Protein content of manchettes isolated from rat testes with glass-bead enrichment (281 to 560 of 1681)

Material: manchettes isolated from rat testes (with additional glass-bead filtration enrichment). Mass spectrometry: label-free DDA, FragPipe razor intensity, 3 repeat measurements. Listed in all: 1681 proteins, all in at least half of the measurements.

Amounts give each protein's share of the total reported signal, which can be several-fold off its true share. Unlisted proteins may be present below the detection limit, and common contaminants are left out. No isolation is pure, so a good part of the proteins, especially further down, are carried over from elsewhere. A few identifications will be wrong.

Rpl22: 460 ppm; Khdrbs3: 460 ppm; Thrap3: 460 ppm; Rpl27a: 460 ppm; Dcx: 460 ppm; Eno1: 450 ppm; Septin7: 450 ppm; Dnah1: 450 ppm; Rpl35a: 450 ppm; Dctn1: 450 ppm; Dynll2: 450 ppm; Mlec: 450 ppm; Tektl1: 450 ppm; Lrrfip2: 450 ppm; Ywhae: 450 ppm; Gsto2: 440 ppm; Tufm: 440 ppm; Tra2b: 440 ppm; Acly: 430 ppm; Dnali1: 430 ppm.
Acr: 430 ppm; Spmip8: 430 ppm; Gk: 430 ppm; Plg: 430 ppm; Eef2: 430 ppm; Tekt1: 430 ppm; Tomm22: 420 ppm; Rab7a: 420 ppm; Rps25: 420 ppm; Nt5e: 410 ppm; Uqcrc1: 410 ppm; Tomm40: 410 ppm; Fbl: 410 ppm; Tmem43: 410 ppm; Ssb: 410 ppm; Usp7: 410 ppm; Myo1b: 410 ppm; Snrpb: 410 ppm; Slc25a20: 400 ppm; Ap2s1: 400 ppm.
Rpl34: 400 ppm; C1qbp: 400 ppm; Hmox2: 400 ppm; Ran: 400 ppm; Spata7: 390 ppm; Nono: 390 ppm; Spata24: 390 ppm; Rps11: 390 ppm; Rack1: 390 ppm; Prkar2a: 390 ppm; Pdha2: 390 ppm; Rps24: 380 ppm; Rab18: 380 ppm; Saxo1: 380 ppm; Ppia: 380 ppm; Srcin1: 380 ppm; Mprip: 380 ppm; Fxr1: 380 ppm; Tamm41: 370 ppm; Dpep1: 370 ppm.
Lgals8: 370 ppm; Ap2a2: 370 ppm; Tubb2a: 370 ppm; Gstm2: 370 ppm; Mroh7: 370 ppm; Dnajb11: 370 ppm; Myh9: 360 ppm; Hsp90ab1: 360 ppm; Ufl1: 360 ppm; Add3: 360 ppm; Adam5: 360 ppm; Gpd2: 360 ppm; Add1: 360 ppm; Eif4a2: 360 ppm; Csnk1a1: 360 ppm; Tpm3: 360 ppm; Kif5b: 360 ppm; Sccpdh: 360 ppm; Psmd2: 350 ppm; Gpi: 350 ppm.
Dnttip1: 350 ppm; Rps26: 350 ppm; Snrnp200: 350 ppm; Ndufa10: 350 ppm; Rbm8a: 350 ppm; Tmed10: 350 ppm; Ndufs2: 350 ppm; Cav1: 350 ppm; Brca2: 340 ppm, detected in 2 of 3; Lrif1: 340 ppm; Irgc: 330 ppm; Gnb1: 330 ppm; Slc25a4: 330 ppm; Tpr: 330 ppm; Ndufa9: 330 ppm; Cox7a2: 320 ppm; Ssr1: 320 ppm; Tcp1: 320 ppm; Dync1li1: 320 ppm; Uncharacterized protein C10orf62 homolog (Q6AYN3): 320 ppm.
Phb2: 320 ppm; Cul3: 320 ppm; Myo1d: 320 ppm; Cdk5rap3: 320 ppm; Trim28: 320 ppm; Ruvbl1: 320 ppm; Rpl10: 310 ppm; Phb1: 310 ppm; Bspry: 310 ppm; Gnas: 310 ppm; Nme7: 310 ppm; Arf3: 310 ppm; Ccdc116: 310 ppm; Dynlt1: 310 ppm; Chtop: 300 ppm; Map1b: 300 ppm; Dnah7: 300 ppm; Rps14: 300 ppm; Uqcrfs1: 290 ppm; Cabs1: 290 ppm.
Myo1c: 290 ppm; Trip12: 290 ppm; Magoh: 290 ppm; Slc2a3: 290 ppm; Rpl32: 290 ppm; Capza2: 290 ppm; Dnal1: 290 ppm; Ndufs4: 290 ppm; Ndufv2: 280 ppm; Ccdc47: 280 ppm; Ddx25: 280 ppm; Snu13: 280 ppm; Sptbn2: 280 ppm; Pdia5: 280 ppm; Hdac1: 280 ppm; Rps19: 280 ppm; Vapb: 280 ppm; Lbr: 280 ppm; Lrpprc: 280 ppm; Odf1: 280 ppm.
Top2a: 280 ppm; Myo5b: 270 ppm; Hsdl2: 270 ppm; Drap1: 270 ppm; Hspa9: 270 ppm; Mt-co1: 270 ppm; Csnk2a1: 270 ppm; Rlc-a: 270 ppm; Ccdc181: 270 ppm; Cct5: 270 ppm; Apc: 270 ppm, detected in 2 of 3; Gja1: 270 ppm; Eif2s3y: 270 ppm; Crem: 260 ppm; Cdh2: 260 ppm; Rab11b: 260 ppm; Kars1: 260 ppm; Cdk5rap2: 260 ppm; Spacdr: 250 ppm; Nop58: 250 ppm.
Rap1b: 250 ppm; Gkap1: 250 ppm; Drc3: 250 ppm; Cyb5b: 250 ppm; Dkc1: 250 ppm; Mtfr1l: 250 ppm; Cand1: 250 ppm; Tpp2: 250 ppm; Uchl3: 250 ppm; Tmed9: 250 ppm; Dnai2: 250 ppm; Nup62: 250 ppm; Pfn3: 240 ppm; Suclg1: 240 ppm; Clip4: 240 ppm; Ptges3: 240 ppm; Gtf2h2: 240 ppm; Ccdc91: 240 ppm; Pfkp: 240 ppm; Uba1: 230 ppm.
Nup93: 230 ppm; Rmdn3: 230 ppm; Rab5a: 230 ppm; Tdrd7: 230 ppm; Mpc2: 230 ppm; Pycr2: 230 ppm; Cst8: 230 ppm; Abcf1: 230 ppm; Imp4: 230 ppm; Klhl10: 220 ppm; Sec22b: 220 ppm; Cyp11a1: 220 ppm; Atp5pb: 220 ppm; Des: 220 ppm; Jup: 220 ppm; Top1: 220 ppm; Rpl18a: 220 ppm; Actr2: 220 ppm; Ift70a2: 220 ppm, detected in 2 of 3; Vcl: 220 ppm.
Nxf1: 220 ppm; Safb: 210 ppm; Cep43: 210 ppm; Sf3a2: 210 ppm; Dctn4: 210 ppm; Cpt2: 210 ppm; Calu: 210 ppm; Skp1: 210 ppm; Cep104: 210 ppm; Rps27: 210 ppm; Ak8: 210 ppm; Pgp: 210 ppm; Asns: 210 ppm; Pspc1: 210 ppm; Acrbp: 200 ppm; Mns1: 200 ppm; Spata31f3: 200 ppm; Kpnb1: 200 ppm; Ribc1: 200 ppm; Gstm1: 200 ppm.
Rpsa: 200 ppm; Gar1: 200 ppm; Ppib: 200 ppm; Arpc2: 200 ppm; Tmed2: 200 ppm; Prss46: 200 ppm; Dr1: 200 ppm; Ccdc63: 200 ppm; Rai14: 200 ppm; Pgam5: 190 ppm; Tes: 190 ppm; Wdr35: 190 ppm; Prss45: 190 ppm; Ssrp1: 190 ppm; Nup58: 190 ppm; Rars1: 190 ppm; St13: 190 ppm; Sec13: 190 ppm; Bag6: 190 ppm; Hk1: 190 ppm.
Uchl1: 190 ppm; Atp5f1c: 190 ppm; Lyar: 190 ppm; Lima1: 190 ppm; Kif5c: 190 ppm; Prxl2a: 190 ppm; Smc3: 190 ppm; Psmb6: 190 ppm; Me1: 190 ppm; Tmco1: 180 ppm; Csnk1d: 180 ppm; Eif5b: 180 ppm; Atp5pd: 180 ppm; Sod2: 180 ppm; Kifc1: 180 ppm; Ppp2cb: 180 ppm; Mff: 180 ppm; Nup98: 180 ppm; Isyna1: 180 ppm; Rmdn2: 180 ppm.
Tomm20: 180 ppm; Arhgef2: 180 ppm; Pla2g6: 180 ppm; Rpl36a: 180 ppm; Nme8: 180 ppm; Exoc5: 180 ppm; Smu1: 180 ppm; Exoc7: 180 ppm; Slc25a3: 180 ppm; Actn4: 180 ppm; Ywhaq: 180 ppm; Rps23: 170 ppm; Epb41l5: 170 ppm; Sfxn3: 170 ppm; Acsbg2: 170 ppm; Mogs: 170 ppm; Sec11a: 170 ppm; Ribc2: 170 ppm; Srsf5: 170 ppm; Msn: 170 ppm.